**HCLS1 binding protein 3 (HS1BP3), Equus caballus [ENSECAP00000018957]**

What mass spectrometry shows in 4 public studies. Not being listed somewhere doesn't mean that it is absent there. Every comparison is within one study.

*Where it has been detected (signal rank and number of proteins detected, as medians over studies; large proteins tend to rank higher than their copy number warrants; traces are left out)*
right atrium | no. 1700 of 3900 (2 studies, 1400 to 2100)
left ventricle | no. 1700 of 3600 (2 studies, 1500 to 1900)
right ventricle | no. 2000 of 4600 (1 study)
left atrium | no. 1900 of 3800 (2 studies, 1700 to 2000)
common digital extensor tendon | no. 1900 of 3800 (1 study)
superficial digital flexor tendon | no. 2200 of 4600 (1 study)
myofibroblasts | no. 2100 of 3200 (1 study)
deep digital flexor tendon | no. 2400 of 3900 (1 study)